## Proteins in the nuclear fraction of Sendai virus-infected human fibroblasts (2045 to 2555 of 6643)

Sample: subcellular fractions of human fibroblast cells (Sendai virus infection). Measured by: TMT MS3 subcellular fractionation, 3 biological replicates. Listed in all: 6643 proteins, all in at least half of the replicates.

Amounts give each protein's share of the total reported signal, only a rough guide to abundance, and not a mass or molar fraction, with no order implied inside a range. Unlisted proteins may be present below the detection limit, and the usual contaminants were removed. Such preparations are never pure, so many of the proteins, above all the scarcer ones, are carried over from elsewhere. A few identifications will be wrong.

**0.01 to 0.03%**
* AARS2
* ABHD10
* ACAA1
* ACAD11
* ACADSB
* ACBD5
* ACO1
* ACOT2
* ACSL1
* ADAM10
* ADPGK
* AFG2A
* AGO2
* AGRN
* ALDOC
* ALKBH5
* ANK1
* ANXA11
* ANXA7
* AP1B1
* APOL2
* ARFGEF1
* ARHGAP21
* ARHGAP29
* ARHGAP5
* ARHGEF17
* ARID5B
* ARL6IP5
* ARMCX2
* ATAD1
* ATL2
* ATP12A
* ATP5MG
* ATP6V1B2
* ATP6V1C1
* AUP1
* AURKB
* B2M
* BAG6
* BCAR1
* BCL9L
* BIRC5
* BIRC6
* BPNT2
* BRD1
* C19orf53
* C9orf78
* CACTIN
* CBX8
* CCDC88A
* CCNB1
* CDC42
* CDCA5
* CDCA8
* CDK5RAP2
* CDK9
* CENPC
* CEP55
* CHEK1
* CHID1
* CMSS1
* CNST
* COX5A
* CRYZ
* CSNK1A1
* CTNNA2
* CYFIP1
* CYFIP2
* CYP20A1
* CYRIB
* DAPK3
* DCLK2
* DDA1
* DDX51
* DDX55
* DECR2
* DGCR8
* DHCR24
* DHRS7
* DHX57
* DICER1
* DIP2B
* DLGAP5
* DMAP1
* DNAJB6
* DNAJC16
* DNAJC9
* DNTTIP1
* DOCK11
* DPP4
* DYNC1I2
* DYNC1LI2
* DYNLRB1
* ECH1
* EDF1
* EED
* EHBP1
* EHBP1L1
* EIF4E
* EMC7
* EML4
* ERAL1
* ERGIC1
* ERGIC3
* ERLEC1
* EXOSC1
* EXOSC3
* FAM3C
* FAM50A
* FASTKD2
* FBXL18
* FDFT1
* FECH
* FHL1
* FHOD1
* FKBP2
* FMN2
* GAK
* GBA1
* GK
* GLT8D1
* GMEB1
* GNG12
* GOSR2
* GRN
* GTF3C2
* GTSE1
* GULP1
* H1-1
* HABP4
* HERC2
* HEXA
* HMGCL
* HMGN1
* HMGN2
* HMGN5
* HN from Sendai virus
* HSD17B11
* HSPA12A
* HTATIP2
* IMP4
* INTS10
* INTS12
* INTS7
* ISY1
* ITCH
* ITGB3
* ITPRID2
* JCAD
* JUND
* KDM5A
* KIFBP
* KMT2D
* LARS2
* LDLR
* LIG4
* LRCH3
* LRRFIP2
* LSM7
* LUC7L
* MACO1
* MACROH2A2
* MAK16
* MAN1B1
* MAN2B1
* MAP1S
* MAP2K3
* MAPK1
* MAPRE1
* MARCKS
* MASP1
* MAT2A
* MECP2
* MED16
* MED8
* MESD
* MFN1
* MGA
* MGME1
* MIA2
* MICALL1
* MIOS
* MIPEP
* MIS18BP1
* MOSPD2
* MRPL11
* MRPL3
* MRPL4
* MRPL45
* MRPL47
* MRPL50
* MRPL9
* MRPS27
* MRPS34
* MRPS35
* MTA3
* MTCH2
* MXRA8
* NAA35
* NAPA
* NAV3
* NCAPH
* NCBP2
* NCOA3
* NDUFAF2
* NDUFS8
* NEDD1
* NFKB2
* NHP2
* NIPSNAP1
* NOL7
* NOP53
* NPAT
* NPM3
* NR2C2
* NRF1
* NSFL1C
* NT5DC3
* NUF2
* NUP37
* NUP58
* OCIAD1
* OGA
* ORC2
* OSBPL5
* OXA1L
* P/V/C from Sendai virus
* P3H4
* PACS1
* PAFAH1B1
* PAK2
* PAWR
* PBXIP1
* PDP1
* PDXDC1
* PEX14
* PFKL
* PGM3
* PGRMC1
* PGRMC2
* PHC2
* PHRF1
* PIGS
* PIK3C3
* PIK3R4
* PIN4
* PLBD2
* POFUT2
* POGLUT2
* POLD2
* POLR2C
* PPIP5K2
* PPP2CB
* PPP6R3
* PRKAR2A
* PRMT5
* PRRX1
* PRSS23
* PSMB5
* PSMB6
* PSMB7
* PSMD7
* PSME1
* PSME2
* PTPN23
* PTRH2
* RAB12
* RAB13
* RAB21
* RAB3GAP1
* RAB6A
* RABGAP1
* RASA2
* RB1CC1
* RBM45
* RBMXL3
* RBPJ
* RDH11
* RGPD5
* RIGI
* RMDN3
* RNASEH2A
* RPAP3
* RPL36A
* RPS20
* RPS4Y1
* RXRB
* SAMD9L
* SAP130
* SAP30BP
* SBF1
* SBNO1
* SDF2L1
* SEC11A
* SEC23B
* SEC24B
* SENP1
* SENP6
* SEPTIN4
* SERPINE2
* SETD1A
* SETDB1
* SIN3B
* SIPA1
* SLC16A3
* SLC25A11
* SLC27A4
* SLC38A10
* SLIRP
* SLMAP
* SMARCAL1
* SMARCD1
* SMC5
* SNAP23
* SNTB1
* SNU13
* SNX1
* SNX18
* SOAT1
* SOD2
* SPAG5
* SPDL1
* SPECC1
* SPTBN4
* SRBD1
* SRGAP1
* SSR4
* STAT3
* STING1
* STOML2
* STRIP1
* STX4
* STX5
* SUGP1
* SUPV3L1
* SYNJ2
* TAF2
* TAP1
* TAP2
* TBC1D10B
* TBL1XR1
* TBX3
* TERF2IP
* TFAM
* TGFB1I1
* TGFBI
* THBS2
* THUMPD1
* TIMM50
* TM9SF4
* TMA16
* TMEM131
* TMEM209
* TNS2
* TOMM34
* TOR1A
* TP53BP2
* TRIM56
* TRIR
* TTC17
* TUBGCP3
* TXNL4A
* TXNRD2
* UBE2S
* UBXN7
* UCHL5
* URB1
* USP15
* USP19
* USP24
* USP47
* USP8
* UTP3
* VPS11
* VPS35L
* VPS39
* VPS41
* VPS45
* VPS4B
* WDR48
* WDR55
* WDR76
* WRN
* YAP1
* YES1
* YTHDC2
* YTHDF2
* YWHAB
* ZBTB11
* ZBTB38
* ZC3HC1
* ZFHX3
* ZFP91
* ZMAT2
* ZMYM3
* ZNF512
* ZNF598

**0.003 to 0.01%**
* ACOX3
* ALDH6A1
* ALG5
* ARHGAP18
* ARHGEF7
* ARMCX1
* BACC1
* BAG3
* BNIP1
* BRD3
* BZW2
* CARM1
* CCDC22
* CCDC93
* CD81
* CDKAL1
* CDYL
* CEMIP2
* CHTOP
* CLPTM1L
* COG1
* COPE
* COX5B
* CTSA
* CWC27
* DBNL
* DBT
* DDX20
* DNAJA3
* DNAJB4
* DNM1
* DPM1
* DYNLL2
* EDEM3
* EIF3K
* ENDOD1
* ERCC5
* EXOSC9
* FAHD1
* FAM111A
* FAM114A2
* FGD4
* FKBP14
* FOXC2
* FOXK2
* GET3
* GNA13
* GOPC
* GRAMD1B
* HOOK3
* IDH3G
* IFIT5
* IGFBP7
* JUN
* KDM1B
* KIF15
* KNTC1
* KPNA4
* LNPEP
* LRRC8A
* LSM2
* LYN
* MARK2
* MBD4
* MED17
* MICALL2
* MINK1
* MPG
* MRPL1
* MTMR10
* NAB2
* NDUFA12
* NDUFB11
* NEDD8
* NENF
* NOA1
* NT5C3A
* OSBP
* PAK4
* PFKM
* PITPNB
* PLAU
* PNISR
* PPP2R5D
* QSOX2
* RARS2
* RNPS1
* RPLP1
* RPS27
* RPS6KA4
* RRP7A
* SHOC2
* SLC1A5
* SLC25A6
* SNX6
* TAF4
* TANC1
* TBC1D23
* TEX264
* TGM2
* TK1
* TLK1
* TMX2
* TNRC6A
* TOP3A
* UBE3A
* USP11
* WAC
* WASL
* WLS
* WRNIP1
* XRCC4
* ZHX3
* ZNF281